**Microsomal glutathione S-transferase 1 (Mgst1) in Rattus norvegicus**

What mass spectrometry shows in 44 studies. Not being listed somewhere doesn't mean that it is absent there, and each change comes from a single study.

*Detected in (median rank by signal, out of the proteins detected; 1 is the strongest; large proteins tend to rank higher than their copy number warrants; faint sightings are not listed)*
- primary hepatocytes: #13 of 2200 (1 study)
- liver: #27 of 3300 (13 studies, middle half 22 to 120)
- Sertoli cells: #250 of 4400 (1 study)
- testis: #370 of 3000 (4 studies, 190 to 1500)
- NR8383 cells: #460 of 3700 (2 studies, 410 to 500)
- lung: #560 of 5100 (3 studies, 240 to 1800)
- INS-1E cells: #960 of 10000 (1 study)
- kidney tubules: #790 of 5900 (1 study)
- liver microtissues: #350 of 880 (1 study)
- glomerulus: #1000 of 6200 (1 study)
- PC12 cells: #760 of 3600 (1 study)
- atrial cardiomyocytes: #930 of 4400 (1 study)
- NR8383 macrophages: #510 of 1300 (1 study)
- kidney: #850 of 2800 (4 studies, 550 to 2500)
- cultured neuronal cells: #1500 of 6300 (1 study)
- blood: #830 of 1400 (1 study)
- spermatocytes: #1500 of 4300 (1 study)
- trigeminal ganglion: #1800 of 4800 (1 study)
- biotube graft: #1100 of 1600 (1 study)
- spinal cord: #2000 of 4900 (3 studies, 530 to 2200)
- heart: #1900 of 4300 (2 studies, 1300 to 2600)
- spermatids: #2300 of 4200 (1 study)
- thymus: #2200 of 3800 (1 study)
- R28 cells: #2400 of 4200 (1 study)
- cardiomyocytes: #2700 of 4000 (1 study)
- neurointermediate lobe of pituitary: #4700 of 7800 (1 study)
- bone marrow mesenchymal stromal cells: #4500 of 7300 (1 study)

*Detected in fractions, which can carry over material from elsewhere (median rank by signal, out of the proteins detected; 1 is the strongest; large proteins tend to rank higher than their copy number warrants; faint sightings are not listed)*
- liver, microsomes: #2 of 5400 (1 study)
- INS-1E cells, membranes: #380 of 9300 (1 study)
- INS-1E cells, nucleus: #1200 of 9300 (1 study)

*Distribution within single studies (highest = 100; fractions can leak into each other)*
- liver 100, testis 9, lung 4, kidney 4, down to spleen 1
- testis 100, lung 70, kidney 45, skeletal muscle 26
- microvascular fragment spheroids 100, angiotumoroids 90, tumor cell spheroids 11
- fractions of INS-1E cells: membranes 100, nucleus 39, whole 38

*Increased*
- angiotumoroids of primary rat breast tumor cells co-cultured with adipose-derived microvascular fragments in low-attachment culture vs spheroids of primary rat breast tumor cells grown in low-attachment culture | angiotumoroid (tumor cells plus microvascular fragments) vs tumor cell spheroid | 7.7-fold (n=4)
- hippocampus of 8.5-month-old male rats | NHE6 knockout vs wild type | 2.6-fold (n=7)

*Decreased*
- membrane-enriched fraction of rat L6 myoblast cell line differentiated into myotubes | 3 days of differentiation vs undifferentiated myoblasts | 1.5-fold (n=3)
- membrane-enriched fraction of rat L6 myoblast cell line differentiated into myotubes | 7-day myotubes vs undifferentiated myoblasts | 1.8-fold (n=3)

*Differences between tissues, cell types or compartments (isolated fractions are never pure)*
- femoral bone tissue of rats | defect callus with scaffold vs contralateral bone, non-diabetic rats, 21 days | 2.3-fold lower (n=4)
- femoral bone tissue of rats | defect callus with scaffold vs contralateral bone, diabetic rats, 21 days | 3.2-fold lower (n=4)
- Rattus norvegicus INS-1E cells | membrane fraction vs total lysate | 2.2-fold higher (n=3)
- Rattus norvegicus | kidney vs liver | 14-fold lower (n=3)
- Rattus norvegicus | liver vs brain | quantified only in liver (n=8, technical repeats)
- Rattus norvegicus | leg muscle vs kidney | 1.6-fold lower (n=4)
- Rattus norvegicus | testis vs liver, both fresh frozen | 14-fold lower (n=4)
- Rattus norvegicus | testis vs kidney | 2.2-fold higher (n=4)
- Rattus norvegicus | testis vs liver | 6-fold lower (n=3)